Cadherin-17 (Cdh17), Rattus norvegicus

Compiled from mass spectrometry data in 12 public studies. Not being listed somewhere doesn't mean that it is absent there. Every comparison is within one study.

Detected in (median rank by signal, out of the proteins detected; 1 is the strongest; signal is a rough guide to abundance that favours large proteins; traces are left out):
colon: #180 of 1800 (1 study)
intestinal fluid: #190 of 480 (1 study)
liver: #1500 of 3300 (8 studies, middle half 960 to 1800)
atrial cardiomyocytes: #2800 of 4400 (1 study)

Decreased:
liver of rats; ZSF1 obese HFpEF vs WKY control: 5.5× (n=5)
neonatal rat ventricular myocytes in culture; Tbx18 transduction vs GFP transduction: 1.6× (n=5)